# Homo sapiens Zinc finger matrin-type protein 5 (ZMAT5)

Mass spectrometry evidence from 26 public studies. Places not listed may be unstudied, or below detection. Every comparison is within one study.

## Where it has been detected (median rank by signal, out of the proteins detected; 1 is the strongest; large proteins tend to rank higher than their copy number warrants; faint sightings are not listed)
SW1990 cells [#2900 of 7000 (1 study)]
2-cell embryo [#3300 of 6100 (1 study)]
germinal vesicle oocytes [#3400 of 6000 (1 study)]
Flp-In T-REx 293 cells [#4000 of 8300 (1 study)]
CD4+ T cells [#4700 of 7700 (1 study)]
mobilized peripheral blood CD34+ cells [#4900 of 8300 (1 study)]
HEK293 cells [#5700 of 8800 (2 studies, 5600 to 5900)]
MCF7 cells [#6000 of 8900 (1 study)]
HEK293T cells [#6300 of 9600 (3 studies, 5300 to 6800)]
iPSC-derived macrophages [#6300 of 9100 (1 study)]

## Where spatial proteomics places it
high-density nucleosol, including ribosome [HCC827 cells, U251 cells]
nucleus [NCI-H1568 cells, NCI-H727 cells]

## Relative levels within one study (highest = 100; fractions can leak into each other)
haematopoietic and lymphoid cancer cell lines 100, bone cancer cell lines 69, esophagus cancer cell lines 67, upper aerodigestive tract cancer cell lines 65, down to pleura cancer cell lines 32
SW1990 cells 100, AsPC-1 cells 11, PANC-1 cells 4, HPAC cells 4, down to MIA PaCa-2 cells 3

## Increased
STM METTL3 inhibitor vs DMSO, in cultured human cells: 1.4x (n=4)
embryoid bodies vs iPSCs, in embryoid bodies differentiated from human hi12 iPSCs vs human hi12 induced pluripotent stem cells: 1.3x (n=3)
hypoxia (1% O2, 1 week) vs normoxia (21% O2), in human HEK293 wild-type cells: 1.6x (n=3)
MG132 vs DMSO in cysteine-free medium, in human HEK293T cells: 2.3x (n=4)
elesclomol with CuCl2 vs vehicle (DMSO), in human HT-1080 fibrosarcoma cells: 1.7x (n=3)
8 uM Bortezomib (4 h) vs untreated, proliferative cells, in human IMR90 lung fibroblasts: 2.7x (n=4)
8 uM Bortezomib (4 h) vs untreated, senescent cells, in human IMR90 lung fibroblasts: 2.3x (n=4)
day 7 of differentiation vs day 0 iPSCs, in human Ff-I01 iPSCs differentiated into hepatocyte-like cells in 2D culture: 2x (n=3)
day 9 of differentiation vs day 0 iPSCs, in human Ff-I01 iPSCs differentiated into hepatocyte-like cells in 2D culture: 1.6x (n=3)
100 nM carfilzomib (4 h) vs DMSO, in human OPM2 multiple myeloma cells: 1.3x (n=3)

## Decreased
day 8 vs day 0 of neuronal induction, 2D culture, in human ReNcell neural stem cells differentiated into neurons: 1.4x (n=2)
day 18 vs day 0 of neuronal induction, 2D culture, in human ReNcell neural stem cells differentiated into neurons: 1.4x (n=2)

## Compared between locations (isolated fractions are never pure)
nucleus vs cytosol, resting cells, in Homo sapiens CD4+ T cells: 2.5x higher (n=3)

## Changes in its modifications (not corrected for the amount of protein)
S123 phosphorylation (Q9UDW3): copanlisib (24 h) vs vehicle control (24 h), in human pancreatic ductal adenocarcinoma cells: 2.9x higher (n=3)
S123 phosphorylation (Q9UDW3): copanlisib plus subasumstat (24 h) vs vehicle control (24 h), in human pancreatic ductal adenocarcinoma cells: 3.1x higher (n=3)